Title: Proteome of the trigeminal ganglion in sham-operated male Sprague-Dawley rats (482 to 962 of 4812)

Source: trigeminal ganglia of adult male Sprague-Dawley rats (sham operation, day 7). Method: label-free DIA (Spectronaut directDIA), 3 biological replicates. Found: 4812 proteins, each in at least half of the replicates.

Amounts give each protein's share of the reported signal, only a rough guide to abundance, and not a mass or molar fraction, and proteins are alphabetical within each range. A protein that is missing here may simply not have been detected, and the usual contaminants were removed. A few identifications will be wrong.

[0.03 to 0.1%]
gene	protein_id
Acadl	P15650
Actn4	Q9QXQ0
Adh4	Q7TQ90
Anxa11	F7FLB7
Ap2s1	P62744
Atp2a2	P11507
Atp5pb	P19511
Capzb	Q5XI32
Cct6a	A0A8I5ZY35
Cdc42	Q8CFN2
Clic4	G3V8C4
Clta	P08081
Col18a1	A0A8I5ZV54
Col4a2	A0A8I6AHV3
Ctnna3	A0A0G2JX81
Dld	Q6P6R2
Dnm1l	O35303
Ergic3	A0A8I5Y0G1
Esd	B0BNE5
G6pdx	P05370
Gja1	P08050
Gpx1	P04041
H1-5	D3ZBN0
Hibadh	P29266
Hnrnpa1	P04256
Isoc1	F2Z3T7
Itgb4	A0A0G2K4V5
Kif21a	A0A8I6A1X3
Lmnb1	G3V7U4
Me3	A0A8I6AK15
Mgll	Q8R431
Myl12b	P18666
Ndufa4	A6IDY9
Ola1	A0JPJ7
Paics	P51583
Phyhipl	Q6AYN4
Prdx3	A0A8I5ZMG4
Prkcsh	A0A8I6ADW9
Pvalb	P02625
Ralb	P36860
Rbp1	P02696
Rps13	P62278
Rps25	P62853
Rps4x	P62703
Sfxn3	Q9JHY2
Sfxn5	Q8CFD0
Sh3bgrl	A0A8I6GHH3
Tax1bp3	Q4QQV1
Tbcb	Q1RP74
Uqcr10	B2RYX1
Vamp3	P63025
Vapb	Q9Z269
Vps35	G3V8A5
Wars1	F8WFH8

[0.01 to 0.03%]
gene	protein_id
A0A0G2JTW1	A0A0G2JTW1
A0A8I6A8X0	A0A8I6A8X0
A0A8I6GHF6	A0A8I6GHF6
A0A8L2R8V9	A0A8L2R8V9
A1m	Q63041
Aak1	F1LRI7
Abca8a	D3ZCF8
Abhd14b	Q6DGG1
Acaa2	G3V9U2
Acadm	P08503
Acadvl	P45953
Acot2	O55171
Acsbg1	Q924N5
Acsl6	P33124
Actbl2	D3ZRN3
Actr2	Q5M7U6
Actr3	Q4V7C7
Adam10	Q10743
Add2	F8WFS9
Adss2	A0A8I6GA01
Agl	D4AEH9
Agpat4	Q924S1
Ak3	Q6P2A5
Akap12	Q5QD51
Alcam	O35112
Aldh1a1	P51647
Aldh5a1	P51650
Aldh7a1	Q64057
Ank2	A0A0G2K6R9
Anln	A0A8I6AE68
Anp32b	Q9EST6
Anxa7	A0A8I6A9P3
Ap1b1	A0A0G2K2V2
Ap2a1	A0A8I5ZVC3
Ap2a2	P18484
Ap2m1	P84092
Apeh	P13676
Apoa1	P04639
Aqp4	A0A8L2R6N8
Arl3	P37996
Arl8b	Q66HA6
Arpc1a	Q99PD4
Arpc2	P85970
Arpc3	B2GV73
Arpc5l	A1L108
Asrgl1	Q8VI04
Atic	O35567
Atp1b3	Q63377
Atp2b2	A0A8I5ZSI6
Atp5f1e	P29418
Atp5mk	Q9JJW3
Atp6v0d1	A0A8I6AMP1
Atp6v1a	A0A1W2Q641
Atp6v1c1	Q5FVI6
Atp6v1e1	Q6PCU2
Atp6v1f	P50408
Atp6v1h	A0A8I6ACJ2
Bag3	A6IA08
Basp1	Q05175
Blmh	P70645
Blvra	P46844
Blvrb	A6J9C6
Cab39	A0A0G2JZH0
Cab39l	Q5XIJ7
Cacybp	Q6AYK6
Camk2b	F1LUE2
Cap2	P52481
Capns1	Q64537
Cat	P04762
Cavin1	P85125
Cbs	P32232
Cct2	Q5XIM9
Cct5	Q68FQ0
Cd47	P97829
Cdk18	O35832
Cdk5	Q03114
Cend1	Q5FVI4
Cfl2	M0RC65
Chchd3	A0A8I6AD55
Cisd1	B0K020
Ckm	A0A0G2JSP8
Cldn11	Q6IRG7
Clic1	Q6MG61
Cnn3	P37397
Col15a1	A0A0G2JV12
Comt	P22734
Copa	A0A8I5ZNF1
Copb2	O35142
Cops3	Q68FW9
Cops4	Q68FS2
Cox6c2	P11951
Cox7a2	P35171
Cplx2	P84087
Crp	P48199
Cryab	P23928
Cst3	P14841
Cyb5a	P00173
Cyb5r1	Q5EB81
Cyb5r2	Q6AY12
Cyp51a1	Q64654
Dag1	F1M8K0
Dctn2	Q6AYH5
Ddb1	A0A8I6GH75
Ddx1	Q641Y8
Ddx39a	Q5U216
Ddx3x	D4ADE8
Decr1	Q64591
Diras1	D4A304
Dmd	P11530
Dmxl2	A0A8I5ZMW1
Dnaja2	O35824
Dnajb4	Q5XIP0
Dnm2	P39052
Dnm3	Q08877
Dnpep	A0A8I6A8L3
Dpp3	O55096
Dpp4	P14740
Dpp7	Q9EPB1
Dpysl4	Q62951
Dync1i2	Q62871
Dync1li1	Q9QXU8
Dync1li2	Q62698
Dynll1	P63170
Dynlrb1	P62628
Echdc1	Q6AYG5
Eci1	P23965
Eef1b2	A6IPG1
Efhd2	Q4FZY0
Ehd2	Q4V8H8
Ehd4	Q8R3Z7
Eif2s1	P68101
Eif4a1	F7F7A6
Elob	P62870
Eloc	P83941
Eml1	Q4V8C3
Eml2	A0A8I6AQQ2
Enpp1	Q924C3
Ermn	Q5RJL0
Etf1	Q5U2Q7
Etfa	P13803
F2	P18292
Fah	P25093
Fahd2a	B2RYW9
Fdps	P05369
Fetub	Q9QX79
Fgb	P14480
Fh	P14408
Fkbp1b	P97534
Fkbp4	Q9QVC8
Flna	A0A8I5ZV49
Flnb	A0A0G2JXT8
Flnc	D3ZHA0
Fmnl2	A0A8I6AKV5
Focad	A0A8I6AQM8
Folh1	P70627
Fth1	P19132
Fyn	A0A096MKC1
Gabarapl2	P60522
Galm	Q66HG4
Ganab	A0A8I6GFL3
Gclm	P48508
Get3	G3V9T7
Glrx	Q9ESH6
Glrx3	Q9JLZ1
Gls	P13264
Gnai3	P08753
Gpm6a	Q812E9
Gpr37l1	Q9QYC5
Gpx4	P36970
Gsta4	P14942
Gstk1	P24473
Gstm5	Q9Z1B2
Gsto1	Q9Z339
Gstt2	P30713
Gyg1	O08730
H3-3b	P84245
Hadh	Q9WVK7
Hadha	Q64428
Hars1	A0A8J8YFS5
Hebp2	D3ZHC4
Hepacam	A0A8I6B3X3
Hmox2	P23711
Hnrnpab	A0A8J8XXQ6
Hnrnpdl	A0A0G2KAZ7
Hnrnpl	F1LQ48
Hnrnpm	Q62826
Hprt1	P27605
Hras	P20171
Hsd17b11	Q6AYS8
Hsph1	Q66HA8
Idh3B	Q68FX0
Igg-2a	P20760
Igsf8	A0A8I6ANQ3
Immt	A0A0G2JVH4
Inf2	E9PT22
Irgq	A0A8I5ZUT2
Itga6	A0A8I6AJE9
Itgb1	A0A8I6GKJ1
Itih3	Q63416
Itpa	D3ZW55
Ivd	P12007
Jam3	Q68FQ2
Jup	Q6P0K8
Kcna1	P10499
Kcnab2	A0A8L2Q7L3
Kiaa0930	A0A8L2QM38
Kif2a	A0A8I6AU93
Kif5b	Q2PQA9
Klc1	P37285
Kpnb1	F2Z3Q8
Lama1	D4A409
Lama4	F1LTF8
Lamp1	P14562
Lap3	Q68FS4
Lasp1	Q99MZ8
Lhpp	Q5I0D5
Lin7c	Q792I0
Lta4h	P30349
Macf1	A0A8I6ATL8
Macroh2a1	Q02874
Maoa	P21396
Maob	P19643
Map2	A0A8I6GHK9
Mapre3	Q5XIT1
Mdp1	D4A4U3
Mlec	Q5FVQ4
Mpc2	P38718
Mt-atp8	P11608
Mt-nd1	P03889
Mtarc2	O88994
Mtch2	A0A0G2K7P7
Mthfd1	G3V6S5
Mtpn	P62775
Myh14	A0A0G2K3H1
Myo1e	Q63356
Myo5a	A0A0G2K9X3
Myo6	A0A8I5Y7N7
Nap1l1	A0A8I6A6I2
Nap1l4	Q5U2Z3
Napg	A0A0G2K350
Nars1	F1LPV0
Naxe	B0BNM1
Ncan	P55067
Ncdn	O35095
Ncl	P13383
Ndufa10	Q561S0
Ndufa13	D3ZE15
Ndufa2	D3ZS58
Ndufb11	D4A7L4
Ndufs5	B5DEL8
Ndufv1	F7EQG5
Necap1	P69682
Nherf1	Q9JJ19
Nid2	B5DFC9
Nipsnap2	Q5RK08
Nit2	Q497B0
Nmt1	Q8K1Q0
Nnt	Q5BJZ3
Nqo1	P05982
Nsfl1c	O35987
Nudc	Q63525
Nudt3	Q566C7
Oat	P04182
Ogn	A0A1W2Q6Q0
Oxct1	B2GV06
Oxr1	A0A0G2K7Y2
P11517	P11517
P4hb	P04785
Pa2g4	Q6AYD3
Pacsin2	Q9QY17
Pak1	P35465
Pak2	Q64303
Pcca	A0A8I5YBZ6
Pccb	A0A8I6A9J4
Pcyox1	Q99ML5
Pdcd6ip	A0A140TAA4
Pdia4	G3V6T7
Pdxk	O35331
Pepd	Q5I0D7
Pfdn2	B0BN18
Pgm2l1	D3Z955
Pgm3	A0A0G2JY00
Pgrmc1	P70580
Pip4k2a	Q9R0I8
Pitpna	P16446
Pllp	P47987
Pnp	P85973
Pon2	Q6AXM8
Por	P00388
Ppa1	F7EPH4
Ppid	Q6DGG0
Ppme1	Q4FZT2
Ppp1ca	P62138
Ppp1r7	Q5HZV9
Ppp2r1b	Q4QQT4
Ppt1	P45479
Praf2	A0A0G2JTX2
Prkar1a	P09456
Prkca	P05696
Prnp	P13852
Psma1	P18420
Psma4	P21670
Psma6	P60901
Psma7	A0A0G2K0W9
Psmb1	P18421
Psmc2	G3V7L6
Psmd11	F1LMZ8
Psmd14	A0A0G2JZJ1
Psme1	A0A8I6AU10
Ptgr2	Q5BK81
Ptpa	F7FF51
Ptpn11	P41499
Pura	A0A8I5YBE8
Qdpr	P11348
Qki	Q91XU1
Rab14	P61107
Rab21	Q6AXT5
Rab23	D3ZRM5
Rab5c	B0BNK1
Rack1	P63245
Rad23b	Q4KMA2
Rbmxrtl	P84586
Rdx	E9PT65
Reep5	B2RZ37
Rhob	P62747
Rnf14	A6J3F9
Rnpep	O09175
Rpl10	Q6PDV7
Rpl10a	P62907
Rpl11	P62914
Rpl12	P23358
Rpl13a	P35427
Rpl18	P12001
Rpl22	A0A8I5ZZF1
Rpl30	P62890
Rpl4	Q6P3V9
Rpl6	P21533
Rpl7	P05426
Rpl7a	P62425
Rpn2	P25235
Rps14	P13471
Rps15a	P62246
Rps16	P62250
Rps18	P62271
Rps19	P17074
Rps2	P27952
Rps5	P24050
Rps8	P62243
Rps9	P29314
Rtca	Q68FS8
Rtn1	A0A8I6GGJ4
S100a4	P05942
Samm50	Q6AXV4
Sars1	Q6P799
Sbds	Q5RK30
Sccpdh	Q6AY30
Scp2	P11915
Sdhb	P21913
Selenbp1	Q8VIF7
Septin11	B3GNI6
Septin2	Q91Y81
Septin3	A0A8I5ZX16
Septin4	A0A096MJN4
Serpina3c	A0A0G2JSK1
Serpinb1b	F8WGA3
Serpinb6a	A6J7I2
Sh3glb2	Q5PPJ9
Slc16a1	P53987
Slc25a20	P97521
Slc25a22	A0A0G2K5L2
Slc38a1	Q9JM15
Slc44a1	Q8VII6
Slc44a2	A0A8I6G961
Slc6a9	P28572
Smap2	A0A8J8XM71
Snap25	P60881
Snd1	Q66X93
Snx2	B2RYP4
Snx27	Q8K4V4
Snx3	Q5U211
Snx4	A0A8I6AAD8
Snx5	B1H267
Sorbs1	A0A8I6AFH7
Sqor	B0BMT9
Srm	M0RCX8
Srsf1	A0A8I6GMR8
Srsf3	A0A8I6A2P1
Srsf7	A0A8I6AEZ9
Stk39	O88506
Strbp	A0A0G2K3L7
Stx1b	P61265
Stxbp6	A0A8I6A7D8
Sumo3	Q5XIF4
Susd2	A0A0G2K0Q8
Synj1	A0A8I6AFG5
Tagln	P31232
Tagln2	Q5XFX0
Tardbp	A0A8I6GLU8
Tars1	A0A0G2K9V6
Tbca	Q6PEC1
Tcp11l1	A0A0G2K6F1
Tgm2	Q9WVJ6
Thop1	P24155
Tln2	D4A3B0
Tmed10	Q63584
Tom1l2	A0A8I5ZP70
Tomm34	Q3KRD5
Tpm1	A0A8I6A156
Tpm3	Q63610
Tppp	D3ZQL7
Trim3	A0A8I5ZWR8
Tsn	A0A8J8YNL9
Ttr	P02767
Tuba1c	Q6AYZ1
Txnl1	Q920J4
Txnrd1	O89049
Ube2k	D3ZXS8
Ube2m	A0A8I5ZYZ8
Ube2o	A0A8I6A0W6
Ubqln1	A0A140TAI1
Uso1	P41542
Utrn	G3V7L1
Vps4b	A0A8I6GH80
Vwa1	Q642A6
Vwa5a	Q75WE7
Wbp2	A0A8I6A940
Yars1	Q4KM49